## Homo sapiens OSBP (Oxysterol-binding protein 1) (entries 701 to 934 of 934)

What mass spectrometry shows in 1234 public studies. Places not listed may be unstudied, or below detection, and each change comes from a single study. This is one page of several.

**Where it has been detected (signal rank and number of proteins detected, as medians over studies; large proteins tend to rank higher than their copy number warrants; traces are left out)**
• dorsolateral prefrontal cortex  no. 1800 of 2800 (1 study)
• HCT-15 cells  no. 2600 of 5900 (2 studies, 1100 to 4200)
• NLF cells  no. 2100 of 3600 (1 study)
• Mast97 cells  no. 3200 of 8700 (1 study)
• H1975 cells  no. 1900 of 3000 (1 study)
• parietal cortex  no. 2100 of 3700 (1 study)
• high-grade glioma  no. 2400 of 4600 (1 study)
• NBL-S cells  no. 2200 of 3900 (1 study)
• femoral artery  no. 2100 of 3600 (1 study)
• CD4+ CAR-T cells  no. 2500 of 5100 (1 study)
• circulating osteoprogenitor cells  no. 1900 of 2900 (1 study)
• motor cortex  no. 2000 of 3000 (1 study)
• dentate gyrus  no. 2500 of 4900 (1 study)
• brainstem  no. 2300 of 4000 (1 study)
• cardiac microtissue  no. 2100 of 3300 (1 study)
• thyroid gland  no. 2300 of 4100 (2 studies, 2000 to 2600)
• interventricular septum  no. 2700 of 5400 (1 study)
• temporal lobe  no. 2300 of 3800 (1 study)
• Tig120 fibroblasts  no. 2200 of 3500 (1 study)
• teratoma  no. 2200 of 3400 (1 study)
• occipital cortex  no. 2400 of 3800 (1 study)
• heart  no. 2700 of 4300 (2 studies, 2400 to 3000)
• OV231 cells  no. 3600 of 7200 (1 study)
• SK-N-BE(2)-C cells  no. 3100 of 4700 (1 study)
• PEO1 cells  no. 3800 of 6300 (1 study)

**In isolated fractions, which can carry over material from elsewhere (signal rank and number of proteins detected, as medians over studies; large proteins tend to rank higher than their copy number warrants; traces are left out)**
• K562 cells, lysosomes  no. 130 of 3700 (1 study)
• Huh7 cells, cytoplasm  no. 300 of 5700 (1 study)
• HEK293T cells, gel filtration complex fractions  no. 160 of 1500 (1 study)
• PC-3 cells, membranes  no. 380 of 4600 (1 study)
• K562 cells, lysosomal insoluble fraction  no. 390 of 3600 (1 study)
• plasma cells, cell surface  no. 390 of 3500 (1 study)
• HBEC34-KT cells, culture medium  no. 530 of 5000 (1 study)
• cerebral cortex, synaptoneurosomes  no. 620 of 5400 (1 study)
• fibroblasts, cytosol (Homo sapiens with Murine respirovirus)  no. 700 of 5900 (1 study)
• Huh7 cells, culture medium  no. 340 of 1400 (1 study)
• fibroblasts, cytosol  no. 720 of 6100 (1 study)
• seminal plasma, extracellular vesicles  no. 440 of 2200 (1 study)
• HEK293T cells, microsomes  no. 770 of 6400 (1 study)
• K562 cells, NP-40-soluble fraction  no. 730 of 5400 (1 study)
• HEK293T cells, REEP5-positive ER membrane vesicles  no. 610 of 3700 (1 study)
• blood serum, depleted of abundant proteins  no. 350 of 1200 (1 study)
• KG-1a cells, SMA-resistant membranes  no. 530 of 2700 (1 study)
• LNCaP cells, extracellular vesicles  no. 670 of 3800 (1 study)
• PC-3 cells, extracellular vesicles  no. 700 of 3600 (1 study)
• KM12L4a cells, culture medium  no. 700 of 2700 (1 study)
• MOLM-14 cells, extracellular vesicles  no. 740 of 2800 (1 study)
• HCT116 cells, nucleus  no. 960 of 4700 (1 study)
• Jurkat cells, extracellular vesicles  no. 950 of 4600 (1 study)
• fibroblasts, organelles  no. 1200 of 6700 (1 study)
• iPSC-derived astrocytes, culture medium  no. 810 of 3100 (1 study)
• fibroblasts, organelles (Homo sapiens with Murine respirovirus)  no. 1200 of 6700 (1 study)
• brain microvascular endothelial cells, extracellular vesicles  no. 810 of 2900 (1 study)
• retinal pigment epithelium, mitochondria-enriched fraction  no. 980 of 4100 (1 study)
• rhabdomyosarcoma cells, membranes  no. 1100 of 4500 (1 study)
• spinal cord, synaptoneurosomes  no. 1200 of 5500 (1 study)
• vascular smooth muscle cells, extracellular vesicles  no. 1100 of 3900 (1 study)
• A549 cells, late endosomes (Homo sapiens with Influenza A virus)  no. 1500 of 7200 (1 study)
• HEK293 cells, mitochondria  no. 1500 of 6900 (3 studies, 1100 to 2100)
• pancreatic cancer cell lines, culture medium  no. 1200 of 4100 (1 study)
• cancer-associated fibroblasts, culture medium  no. 1200 of 4100 (1 study)
• LS1034 cells, culture medium  no. 1400 of 5700 (1 study)
• engineered vascular tissue, soluble extract  no. 1700 of 8100 (1 study)
• MDA-MB-231 cells, cytosol  no. 1200 of 4200 (1 study)
• lung cancer cell lines, culture medium  no. 1200 of 4100 (1 study)
• RPE1 cells, chromatin  no. 1300 of 4600 (1 study)
• colorectal cancer cell lines, culture medium  no. 1200 of 4100 (1 study)
• engineered vascular tissue, ECM-enriched extract (guanidine)  no. 1800 of 7800 (1 study)
• LAPC-4 cells, extracellular vesicles  no. 1500 of 5600 (1 study)
• IMR-90 cells, soluble fraction  no. 1700 of 7100 (1 study)
• glioblastoma cells, mitochondria-associated membranes  no. 1800 of 7500 (1 study)

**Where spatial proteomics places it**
• cytosol  NCI-H2009 cells, SGBS adipocytes, SGBS preadipocytes, iPSC-CMs, A549 cells
• cytoplasm  MRC-5 cells, fibroblasts

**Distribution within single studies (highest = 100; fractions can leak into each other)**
• HCC1187 cells 100, SK-BR-3 cells 99, HCC1937 cells 86, HCC1954 cells 79, down to LCC2 cells 55
• T47D cells 100, MDA-MB-157 cells 61, HCC38 cells 58, SUM149PT cells 54, down to CAL-51 cells 42
• HT-29 cells 100, RKO cells 100, induced pluripotent stem cells 54
• KG-1a cells 100, ME-1 cells 69, MV4-11 cells 68, MOLM-13 cells 67, down to HEL92.1.7 cells 38
• COR-L24 cells 100, TT cells 58, KYSE-270 cells 26, SU.86.86 cells 21
• Huh7 cells 100, SNU-182 cells 78, PLC/PRF/5 cells 59, Hep3B cells 48, down to PH5CH hepatocytes 17
• NCI-H1975 cells 100, K562 cells 86, Jurkat cells 85, A431 cells 69, down to SK-MEL-2 cells 33
• AsPC-1 cells 100, Panc 10.05 cells 95, SW1990 cells 93, HPAC cells 52, down to PANC-1 cells 42
• Huh7 cells 100, SNU-182 cells 78, PLC/PRF/5 cells 59, Hep3B cells 48, down to PH5CH-LTm cells 13
• CaOV3 cells 100, KURAMOCHI cells 71, OVSAHO cells 66, IGROV1 cells 64, down to ES-2 cells 37
• fractions of neural stem cells: cytosol 100, whole 83, nucleus 37
• fractions of MDA-MB-231 cells: large extracellular vesicles 100, small extracellular vesicles 64, blebbisomes 60, motile vesicles 45

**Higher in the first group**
• 6 Gy irradiation (48 h) vs untreated, in PBRM1 knockout cells — human 1BR3-hTERT immortalized fibroblasts — 1.3× (n=2)
• dBET6-resistant vs parental — human A1847 ovarian cancer cells — 1.5× (n=4)
• 5 µM cvxIAA (3 h) vs DMSO (3 h) — human A431 Sac1-degron cells — 3.9× (n=3)
• SARS-CoV-2 infection (24 h) vs mock — human Calu-3 cells — 1.6× (n=3)
• Torin plus ATR inhibitor vs Torin alone — cultured human cells (FamB set) — 1.3× (n=4)
• V8 protease (24 h) vs vehicle control — culture medium of human HaCaT keratinocytes — 2.5× (n=5)
• auxin-induced UPF1 depletion (24 h) vs DMSO — human HCT116 cells with auxin-inducible degron-tagged UPF1 — 1.6× (n=4)
• day 12 of hepatogenic differentiation vs day 0 undifferentiated — human induced pluripotent stem cells undergoing hepatogenic differentiation — 2× (n=4)
• day 12 of HC3X differentiation vs day 0 undifferentiated — human induced pluripotent stem cells undergoing hepatogenic differentiation — 1.9× (n=4)
• day 20 of HC3X differentiation vs day 0 undifferentiated — human induced pluripotent stem cells undergoing hepatogenic differentiation — 1.9× (n=4)
• ionizing radiation-induced senescence vs proliferating cells — human hTERT RPE-1 retinal pigment epithelial cells — 1.8× (n=4)
• serum starvation (0.01% FBS, 1 day) vs complete medium — proliferative early-passage human IMR90 lung fibroblasts — 1.5× (n=3)
• induced hepatocytes vs iPSCs, both control — induced hepatocytes differentiated from human iPSCs in culture vs human induced pluripotent stem cells — 1.8× (n=5)
• day 17 of differentiation vs day 0 — human induced pluripotent stem cells differentiated into keratinocytes in culture — 1.6× (n=5)
• day 21 of differentiation vs day 0 iPSCs — human Ff-I01 iPSCs differentiated into hepatocyte-like cells in 2D culture — 1.6× (n=3)
• differentiation day 3 (72 h) vs proliferating myoblasts (day -1) — immortalized human KM155C25 skeletal muscle satellite cells — 1.5× (n=3)
• differentiation day 4 (96 h) vs proliferating myoblasts (day -1) — immortalized human KM155C25 skeletal muscle satellite cells — 1.6× (n=3)
• hepatocellular carcinoma vs intrahepatic cholangiocarcinoma on normal liver — fresh-frozen tumour tissue from patients with liver or bile duct cancers — 1.7× (n=6)
• day 15 of differentiation vs day 0, wild type — human LUHMES cells differentiated towards neurons in culture — 1.6× (n=3)
• TGF-β1 (10 days) vs untreated — human MCF10A cells — 1.4× (n=2)
• STARD7 shRNA knockdown vs control shRNA — human MCF7 breast cancer cells — 1.8× (n=3)
• NEDD4 siRNA knockdown vs control siRNA — human MDA-MB-231 breast cancer cells — 1.5× (n=3)
• palbociclib (7 days) vs DMSO, in serum-containing medium — human MDA-MB-231 breast cancer cells — 1.4× (n=2)
• palbociclib (7 days) vs DMSO, serum-free medium for the last 24 h — human MDA-MB-231 breast cancer cells — 1.3× (n=3)
• palbociclib (7 days) vs DMSO — serum-free culture medium of human MDA-MB-231 breast cancer cells — 1.5× (n=3)
• radioresistant vs parental (radiosensitive) — human MDA-MB-231 triple-negative breast cancer cells — 1.7× (n=3)
• Plasmax vs DMEM culture medium — human MDA-MB-231BR breast cancer cells — quantified only in Plasmax (n=3)
• PMA vs untreated — human MO3.13 oligodendroglial cell line — 1.8× (n=3)
• 100 nM crenolanib vs DMSO control — extracellular vesicles secreted by human MOLM-14 acute myeloid leukemia cells — 1.6× (n=3)
• 10 nM crenolanib plus 50 nM HPI-1 vs DMSO control — extracellular vesicles secreted by human MOLM-14 acute myeloid leukemia cells — 1.4× (n=3)
• JWJ-01-306 (5 days) vs DMSO — human pancreatic ductal adenocarcinoma cells — 1.8× (n=3)
• sotorasib plus JWJ-01-306 vs sotorasib alone (5 days) — human pancreatic ductal adenocarcinoma cells — 1.5× (n=3)
• cisplatin-induced drug-resistant cells vs parental — single human PC3 prostate cancer cells — 1.7× (n=72)
• day 8 vs day 0 of neuronal induction, 2D culture — human ReNcell neural stem cells differentiated into neurons — 1.4× (n=2)
• day 18 vs day 0 of neuronal induction, 2D culture — human ReNcell neural stem cells differentiated into neurons — 1.4× (n=2)
• H2O2 (5 min) vs untreated — chromatin fraction of human U2OS cells — 3.2× (n=4)
• H2O2 (20 min) vs untreated — chromatin fraction of human U2OS cells — 3.1× (n=4)
• etoposide-resistant WERI-ETOR vs parental WERI-RB1 — human WERI-RB1 retinoblastoma cells — 1.7× (n=5)

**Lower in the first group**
• 3D bioreactor vs 2D plate culture, supermeres — conditioned medium of human DiFi colorectal cancer cells — 8.7× (n=3)
• neoplastic parenchyma vs histologically healthy acinar parenchyma — microdissected parenchymal regions of pancreas from pancreatic ductal adenocarcinoma patients — 1.7× (n=9)
• MG132 vs untreated, in wild type — mitochondria isolated from human HEK293 cells — 1.8× (n=3)
• iPSC 201B7 vs parental dermal fibroblasts — human induced pluripotent stem cells 201B7 vs human dermal fibroblasts HDF1388 in culture — 1.5× (n=3)
• co-culture with neural progenitor cells vs spheroids alone — human MCF-7 breast cancer cells FACS-sorted from 3D spheroids — 1.3× (n=4)
• formalin-fixed paraffin-embedded vs fresh frozen preservation — WHO grade I meningioma tumour tissue from patients — 1.5× (n=8)
• pancreatoblastoma vs normal — formalin-fixed paraffin-embedded pancreas tissue from people — 2× (n=9)
• pancreatic ductal adenocarcinoma vs normal — formalin-fixed paraffin-embedded pancreas tissue from people — 1.7× (n=9)
• pancreatoblastoma vs acinar cell carcinoma — formalin-fixed paraffin-embedded pancreas tissue from people — 1.5× (n=10)
• signet ring carcinoma cells vs non-cancerous epithelial cells — laser-microdissected cells from formalin-fixed prostate tissue of a patient with signet ring cell carcinoma — 1.7× (n=3)
• oxaliplatin vs untreated, both with OGT knockdown — human SW620 colorectal cancer cells — 2.2× (n=3)

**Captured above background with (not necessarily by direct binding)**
• His-VAPA pull-down vs His-GFP alone — His-tag pull-downs from cultured human cells — 7.2× (n=4)
• anti-PDZD8 immunoprecipitation vs no-antibody control — immunoprecipitates from DSP-crosslinked human HCT116 cells — 11× (n=3)
• anti-Protrudin immunoprecipitation vs no-antibody control — immunoprecipitates from DSP-crosslinked human HCT116 cells — 53× (n=3)
• Kir2.1 Δ314-315 mutant BioID vs transmembrane control BioID — BirA*-FLAG bait BioID streptavidin pull-downs from human Flp-In T-REx 293 cells — quantified only in Kir2.1 mutant (n=3)
• FLAG-USP19 pull-down vs FLAG-MXRA8 pull-down — anti-FLAG pull-downs from human HEK293T cells — quantified only in USP19 bait (n=4)
• TOMM22-FLAG pull-down vs empty vector pull-down, both after tBu-PhoX crosslinking — anti-FLAG pull-downs from mitochondria of human HEK293T cells — quantified only in TOMM22-FLAG crosslinked (n=5)
• IRE1α-TurboID vs V5-TurboID control, both with DMSO — streptavidin pull-downs of biotinylated proteins from human HMC-1.2 mast cell leukemia cells expressing IRE1α-TurboID vs streptavidin pull-downs of biotinylated proteins from human HMC-1.2 mast cell leukemia cells expressing V5-TurboID — quantified only in IRE1a DMSO (n=3)
• IRE1α-TurboID vs V5-TurboID control, both with tunicamycin — streptavidin pull-downs of biotinylated proteins from human HMC-1.2 mast cell leukemia cells expressing IRE1α-TurboID vs streptavidin pull-downs of biotinylated proteins from human HMC-1.2 mast cell leukemia cells expressing V5-TurboID — 2.7× (n=3)
• probe XO44 (2 µM, 1 h) vs DMSO — probe-labelled proteins enriched by NeutrAvidin pull-down from human Jurkat cells — 2.3× (n=3)
• probe 5a (2 µM, 1 h) vs DMSO — probe-labelled proteins enriched by NeutrAvidin pull-down from human Jurkat cells — 2.1× (n=3)
• HSP27 immunoprecipitation vs beads-only control — anti-HSP27 immunoprecipitations from human LNCaP prostate cancer cells — quantified only in HSP27 IP (n=3)
• 1 µM XO44 probe vs no probe (DMSO only) — XO44 probe pull-downs from human MV4-11 cells — 8.9× (n=2)
• BirA*-KRasG12V pull-down vs BirA* alone, cells on plastic dishes — streptavidin pull-downs from a human pancreatic cell line (KP4, Suit-2 or h6c7) expressing BirA* constructs — 2.3× (n=3)
• surface-biotinylated capture vs control capture, hypoxia — streptavidin pull-downs from patient-derived glioblastoma culture U3017MG — quantified only in Surface hypoxia (n=3)
• endocytosed biotinylated capture vs control capture, hypoxia — streptavidin pull-downs from patient-derived glioblastoma culture U3017MG — quantified only in Endocytosed hypoxia (n=3)
• APEX2-LC3B pull-down vs APEX2 alone — streptavidin pull-downs from VPS37A knockout human U-2 OS cells expressing FLAG-APEX2, starved for 90 min — 3.9× (n=3)

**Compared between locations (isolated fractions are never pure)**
• embryonal carcinoma cells vs foreskin fibroblasts — Homo sapiens — quantified only in Fibroblasts (n=3)
• late vs early endosomes, infected without amphotericin B — Homo sapiens A549 cells — 2× higher (n=3)
• supermeres vs extracellular vesicle pellet, 2D culture — conditioned medium of human DiFi colorectal cancer cells — 9.7× higher (n=3)
• exomeres vs extracellular vesicle pellet, 3D culture — conditioned medium of human DiFi colorectal cancer cells — quantified only in Exomere 3D (n=3)
• fibroblasts vs iPSCs — Homo sapiens — 1.4× higher (n=3)
• nuclear vs cytoplasmic fraction, mock-infected — Homo sapiens foreskin fibroblasts — 3.4× lower (n=3)
• HCT116 vs HCT15 cells, both with BSA vehicle — Homo sapiens — 1.5× lower (n=6)
• nuclear fraction vs cytoplasmic fraction — Homo sapiens HEK293F cells — 1.6× lower (n=4)
• microsomes vs cell lysate — human HEK293T cells expressing cleavable epitope-tagged SEC61b — 1.5× lower (n=3)
• HepG2 cells vs PH5CH hepatocytes — Homo sapiens — 1.8× higher (n=3)
• HT-29 cells vs iPSCs — Homo sapiens — 1.9× higher (n=3)
• Huh-7 Lunet hepatoma cells vs HEK293 cells — Homo sapiens — 3.6× higher (n=4)
• neurites vs somata, wild-type ZNF804A — Homo sapiens iPSC-derived cortical neurons — 1.5× higher (n=5)
• low-density vs normal-density neutrophils, both from G-CSF-treated donors — Homo sapiens — 3.7× higher (n=6)
• low-density vs normal-density neutrophils, both after surgery — Homo sapiens — 3.5× higher (n=4)
• nucleus vs whole cell input — human neural stem cells — 2.2× lower (n=4)
• nucleus vs cytosol — human neural stem cells — 2.6× lower (n=4)
• islets vs exocrine tissue, non-pregnant — Homo sapiens — 1.6× lower (n=6)
• PC3 vs 22RV1 cells, both vehicle controls in full medium — Homo sapiens — 2.8× higher (n=2)
• RKO cells vs iPSCs — Homo sapiens — 1.8× higher (n=3)
• small extracellular vesicles vs cell lysate — human SW480 colorectal cancer cells — 2.3× lower (n=3)
• small extracellular vesicles vs cell lysate — human SW620 colorectal cancer cells — 2.3× lower (n=3)

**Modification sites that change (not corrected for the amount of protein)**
• K608 acetylation (P22059): HDAC3 knockout with catalytically inactive HDAC3 vs wild type — human HAP1 cells — 1.5× lower (n=3)
• S190 phosphorylation (P22059): advanced heart failure vs non-failing control — left ventricle myocardium of adult humans — 1.5× lower (n=8)
• S190 phosphorylation (P22059): overnight delay vs direct processing, both snap-frozen — mononuclear cells from acute myeloid leukemia patient blood, snap-frozen — 1.6× lower (n=2)
• S190 phosphorylation (P22059): vvDD-IL2 vaccinia virus infection vs mock — human PANC-1 pancreatic carcinoma cells — 1.3× lower (n=4)
• S190 and/or S193 phosphorylation (P22059): cardiac progenitor cell EVs (30 min) vs PBS — human HMEC-1 microvascular endothelial cells — 2.1× lower (n=3)
• S190 and/or S193 phosphorylation (P22059): activation for 15 min vs unstimulated — human Jurkat T cells — 2.5× higher (n=3)
• S190 and/or S193 phosphorylation (P22059): activation for 6 h vs unstimulated — human Jurkat T cells — 2.7× higher (n=3)
• S190 and/or S193 phosphorylation (P22059): activation for 18 h vs unstimulated — human Jurkat T cells — 1.7× higher (n=3)
• S190 and/or S193 phosphorylation (P22059): 2 µM rosiglitazone vs solvent control — differentiated human SGBS adipocytes at day 12 — 1.5× higher (n=4)
• S193 phosphorylation (P22059): overnight delay vs direct processing, both snap-frozen — mononuclear cells from acute myeloid leukemia patient blood, snap-frozen — 1.6× lower (n=2)
• S193 phosphorylation (P22059): MRTX1257 (72 h) vs DMSO — human SW837 colorectal cancer cells — 1.8× higher (n=4)
• S198 phosphorylation (P22059): vvDD-IL2 vaccinia virus infection vs mock — human PANC-1 pancreatic carcinoma cells — 1.6× lower (n=4)
• S198 phosphorylation (P22059): okadaic acid vs untreated — human retinal pigment epithelial cells — 1.5× lower (n=3)
• S200 phosphorylation (P22059): vvDD-IL2 vaccinia virus infection vs mock — human PANC-1 pancreatic carcinoma cells — 1.3× higher (n=4)
• S238 phosphorylation (P22059): vvDD-IL2 vaccinia virus infection vs mock — human PANC-1 pancreatic carcinoma cells — 1.8× lower (n=4)
• S240 phosphorylation (P22059): hypoxia and glucose deprivation vs normoxia and glucose-replete — human 5637 bladder cancer cells — 2.9× higher (n=3)
• S240 phosphorylation (P22059): SARS-CoV-2 infection (24 h) vs mock — human A549-ACE2 cells — 1.6× higher (n=3)
• S240 phosphorylation (P22059): orthochromatic stage vs polychromatophilic stage — FACS-sorted erythroid cells from in vitro differentiation of human CD34+ hematopoietic stem and progenitor cells — 3× higher (n=4)
• S240 phosphorylation (P22059): activation for 18 h vs unstimulated — human Jurkat T cells — 2.1× higher (n=3)
• S240 phosphorylation (P22059): cisplatin for 24 h vs untreated, V5 control cells — human OVCAR5 ovarian cancer cells — 2.4× lower (n=4)
• S240 phosphorylation (P22059): cisplatin for 24 h vs untreated, V5-CT45 cells — human OVCAR5 ovarian cancer cells — 2.8× lower (n=4)
• S240 phosphorylation (P22059): vvDD-IL2 vaccinia virus infection vs mock — human PANC-1 pancreatic carcinoma cells — 1.7× lower (n=4)
• S240 phosphorylation (P22059): USP7 inhibitor (2 h) vs untreated — human retinal pigment epithelial cells — 1.4× higher (n=3)
• S240 phosphorylation (P22059): USP7 inhibitor (4 h) vs untreated — human retinal pigment epithelial cells — 1.6× higher (n=2)
• S240 phosphorylation (P22059): okadaic acid vs untreated — human retinal pigment epithelial cells — 1.3× higher (n=3)
• S240 phosphorylation (P22059): hypoxia and glucose deprivation vs normoxia and glucose-replete — human T24 bladder cancer cells — 2.8× higher (n=3)
• S345 phosphorylation (P22059): differentiated adipocytes (solvent) vs preadipocytes — differentiated human SGBS adipocytes at day 12 vs human SGBS preadipocytes — 5.6× higher (n=4)
• S351 phosphorylation (P22059): USP7 inhibitor (2 h) vs untreated — human retinal pigment epithelial cells — 1.4× lower (n=3)
• S351 phosphorylation (P22059): USP7 inhibitor (4 h) vs untreated — human retinal pigment epithelial cells — 1.7× lower (n=2)
• S351 phosphorylation (P22059): okadaic acid vs untreated — human retinal pigment epithelial cells — 1.4× lower (n=3)
• S351 phosphorylation (P22059): 2 µM rosiglitazone vs solvent control — differentiated human SGBS adipocytes at day 12 — 2.7× higher (n=4)
• S351 phosphorylation (P22059): LB-100 (4 µM, 12 h) vs untreated — human SW-480 colorectal adenocarcinoma cells — 6.9× lower (n=4)
• S379 phosphorylation (P22059): hypoxia and glucose deprivation vs normoxia and glucose-replete — human 5637 bladder cancer cells — 6.1× higher (n=3)
• S379 phosphorylation (P22059): differentiated adipocytes (solvent) vs preadipocytes — differentiated human SGBS adipocytes at day 12 vs human SGBS preadipocytes — 2.7× higher (n=4)
• S379 phosphorylation (P22059): MRTX1257 (72 h) vs DMSO — human SW837 colorectal cancer cells — 1.4× higher (n=4)
• S379 phosphorylation (P22059): hypoxia and glucose deprivation vs normoxia and glucose-replete — human T24 bladder cancer cells — 2.5× higher (n=3)
• S382 phosphorylation (P22059): CT45 siRNA vs control siRNA, carboplatin — human 59M ovarian cancer cells — 1.6× higher (n=4)
• S382 phosphorylation (P22059): 10% serum (10 min) vs untreated — human cardiac myocytes (HCM) in culture — 30× higher (n=4)
• S382 phosphorylation (P22059): 10% serum (10 min) vs untreated — human HaCaT cells — 2× higher (n=4)
• S382 phosphorylation (P22059): Salmonella infection (30 min) vs uninfected — human HCT116 cells — 1.9× higher (n=3)
• S382 phosphorylation (P22059): 10% serum (10 min) vs untreated — human ML-1 cells — 2.2× higher (n=4)
• S382 phosphorylation (P22059): cisplatin for 24 h vs untreated, V5-CT45 cells — human OVCAR5 ovarian cancer cells — 1.7× higher (n=4)
• S382 phosphorylation (P22059): brigatinib (2.5 µM, 24 h) vs untreated — human OVCAR-8 ovarian cancer cells — 1.6× higher (n=3)
• S382 phosphorylation (P22059): LB-100 (4 µM, 12 h) vs untreated — human SW-480 colorectal adenocarcinoma cells — 2.2× higher (n=4)
• S385 phosphorylation (P22059): CT45 siRNA vs control siRNA, carboplatin — human 59M ovarian cancer cells — 1.9× higher (n=4)
• S385 phosphorylation (P22059): Salmonella infection (30 min) vs uninfected — human HCT116 cells — 2.3× higher (n=3)
• S385 phosphorylation (P22059): Salmonella infection (2 h) vs uninfected — human HCT116 cells — 2.1× higher (n=3)
• S385 phosphorylation (P22059): monkeypox virus infection (24 h) vs mock — human foreskin fibroblast HFF-1 cells — 1.6× lower (n=5)
• S385 phosphorylation (P22059): cisplatin for 24 h vs untreated, V5-CT45 cells — human OVCAR5 ovarian cancer cells — 2.2× higher (n=4)
• S386 phosphorylation (P22059): 10% serum (10 min) vs untreated — human HaCaT cells — 2.4× lower (n=4)
• S386 phosphorylation (P22059): Salmonella infection (30 min) vs uninfected — human HCT116 cells — 1.9× higher (n=3)
• S386 phosphorylation (P22059): Salmonella infection (2 h) vs uninfected — human HCT116 cells — 1.7× higher (n=3)
• S386 phosphorylation (P22059): MRTX1257 (72 h) vs DMSO — human SW837 colorectal cancer cells — 1.5× higher (n=4)
• S389 phosphorylation (P22059): Salmonella infection (30 min) vs uninfected — human HCT116 cells — 2.3× higher (n=3)
• S389 phosphorylation (P22059): Salmonella infection (2 h) vs uninfected — human HCT116 cells — 2.1× higher (n=3)
• T326 phosphorylation (P22059): 10% serum (10 min) vs untreated — human cardiac myocytes (HCM) in culture — 21× higher (n=4)
• T332 phosphorylation (P22059): 10% serum (10 min) vs untreated — human cardiac myocytes (HCM) in culture — 6.9× higher (n=4)
• T332 phosphorylation (P22059): Salmonella infection (30 min) vs uninfected — human HCT116 cells — 3.4× higher (n=3)
• T332 phosphorylation (P22059): Salmonella infection (2 h) vs uninfected — human HCT116 cells — 1.8× higher (n=3)
• T332 phosphorylation (P22059): Salmonella infection for 2 h vs 30 min — human HCT116 cells — 1.8× lower (n=3)
• T377 phosphorylation (P22059): 2 µM rosiglitazone vs solvent control — differentiated human SGBS adipocytes at day 12 — 2.4× lower (n=4)
• T377 phosphorylation (P22059): differentiated adipocytes (solvent) vs preadipocytes — differentiated human SGBS adipocytes at day 12 vs human SGBS preadipocytes — 4× higher (n=4)
• Y767 phosphotyrosine (P22059): ETC-159 (56 h) vs vehicle — orthotopic xenograft tumours of human HPAF-II pancreatic cancer cells in NSG mice — 1.7× higher (n=5)